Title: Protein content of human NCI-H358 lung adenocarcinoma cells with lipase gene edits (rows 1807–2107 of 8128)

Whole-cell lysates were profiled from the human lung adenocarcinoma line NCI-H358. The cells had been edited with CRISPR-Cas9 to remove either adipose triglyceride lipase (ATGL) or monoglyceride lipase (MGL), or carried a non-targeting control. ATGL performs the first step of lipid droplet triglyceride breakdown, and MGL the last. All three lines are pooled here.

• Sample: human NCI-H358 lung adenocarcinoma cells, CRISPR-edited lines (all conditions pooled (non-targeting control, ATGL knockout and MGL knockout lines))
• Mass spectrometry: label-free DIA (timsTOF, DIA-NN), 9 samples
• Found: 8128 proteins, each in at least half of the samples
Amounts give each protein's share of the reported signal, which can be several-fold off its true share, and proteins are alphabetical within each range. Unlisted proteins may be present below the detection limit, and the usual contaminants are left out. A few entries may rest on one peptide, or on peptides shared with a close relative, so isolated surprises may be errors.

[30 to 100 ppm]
• AACS
• AAMP
• ABHD12
• ABHD14B
• ACOT1
• ACOT9
• ACTR1A
• ADAM10
• ADRM1
• AK6
• ALCAM
• AP1S1
• AP3B1
• APOO
• ARHGEF1
• ARL1
• ARL2
• ATG3
• ATP2B1
• ATP5PF
• ATP6V0D1
• ATP6V1E1
• ATP6V1F
• ATP6V1H
• ATXN10
• BAIAP2
• BAIAP2L1
• BAX
• BCAM
• BCAS2
• BCAT1
• BID
• BORCS6
• BRD2
• BRD4
• BRK1
• C11orf54
• C8orf82
• CC2D1A
• CD276
• CDC123
• CDC73
• CDCP1
• CDK9
• CENPN
• CERT1
• CFAP20
• CHLSN
• CHMP1B
• CHMP2A
• CHMP2B
• CIAO1
• CKAP4
• CLIC4
• CLUH
• CRYBG1
• CSNK1D
• CSTF3
• CTPS2
• CUL4A
• CWC27
• CXorf38
• CZIB
• DBN1
• DCXR
• DDAH2
• DHX30
• DLG3
• DNAAF5
• DNAJC2
• DNPH1
• EIF4A2
• ELOA
• ELP3
• EMB
• ERG28
• ESF1
• EXOC1
• FAF1
• FAM83H
• FLOT1
• FUT8
• GAA
• GABARAPL2
• GALK1
• GALK2
• GAMT
• GCLM
• GLMN
• GMFB
• GNG10
• GNPDA2
• GOLGA7
• GSN
• GSPT1
• GTF2A1
• GTF3C5
• HMOX2
• HSD17B11
• HSF1
• HTATSF1
• IDH3B
• IER3IP1
• IFIH1
• IFT27
• IGBP1
• IGF2BP2
• INTS13
• IPO11
• IPO9
• IRAK1
• IRGQ
• IWS1
• KCTD12
• KIF2A
• KIF2C
• KRIT1
• KTN1
• LAMC2
• LAMTOR2
• LAMTOR3
• LIG1
• LIN7C
• LMCD1
• LMO7
• LPCAT2
• LPP
• LRPAP1
• LRRK1
• LSM8
• MACROD1
• MAGED2
• MANSC4
• MAP4K4
• MAPK13
• MDC1
• MEAK7
• MIX23
• MKI67
• MLEC
• MOSPD2
• MRPL23
• MRPL24
• MRPL38
• MRPL44
• MRPL54
• MRPS16
• MRPS6
• MTA1
• MTX1
• MTX2
• MVB12A
• MYCBP
• MYEF2
• MYH14
• MYO18A
• NAGK
• NCAPG
• NCSTN
• NDRG3
• NDUFA10
• NDUFA5
• NDUFAF2
• NDUFB11
• NDUFS8
• NELFCD
• NIF3L1
• NIFK
• NNT
• NOC2L
• NOP9
• NRP2
• NUDCD2
• NUDT3
• NUDT5
• NUP107
• NUP188
• NUP43
• NUP62
• NUP98
• NXF1
• OCIAD1
• OTUD6B
• OXCT1
• PAAF1
• PBDC1
• PCYT2
• PEG10
• PELP1
• PEX11B
• PIN4
• PML
• PNPT1
• POLDIP3
• POLR2F
• POLR2L
• PPIH
• PPIL1
• PPL
• PPP5C
• PPP6C
• PRAF2
• PREB
• PROCR
• PRPF3
• PRRC1
• PTDSS1
• PURA
• RABIF
• RAD21
• RAP1GDS1
• RAP2C
• RBBP9
• RBM12B
• RBM15
• RCOR1
• RFC3
• RNF213
• RPP38
• RPS6KA3
• RPS6KA4
• RPS6KB2
• RRP1B
• RSF1
• RTCA
• RTF1
• RWDD4
• S100A16
• SARG
• SEC23A
• SELENOF
• SETD3
• SETD7
• SF3A2
• SGPL1
• SIPA1
• SLC6A6
• SLTM
• SMARCB1
• SMARCD2
• SMARCE1
• SMC3
• SMU1
• SNCG
• SNRPF
• SNX27
• SNX3
• SPINT2
• STIM1
• STRBP
• STRN3
• SUCLA2
• SYNGR2
• TACSTD2
• TAPBP
• TBCD
• TBL1XR1
• THEM6
• THOP1
• THYN1
• TIMM44
• TM9SF2
• TMCO1
• TMEM43
• TOMM22
• TOP2B
• TPP2
• TPX2
• TRIQK
• TRMT10C
• TSN
• TWF1
• TXNDC12
• UBAP1
• UBE2Q1
• UBE2T
• UBFD1
• UCK2
• UNG
• UQCRC2
• USP15
• USP7
• USP8
• USP9X
• UTP18
• UTP4
• VEZT
• VPS13A
• VPS37B
• WDHD1
• WDR33
• WDR43
• XAB2
• XPO5
• XPOT
• YBX3
• YTHDF3
• ZC3H15
• ZHX2
• ZNF185
• ZNF579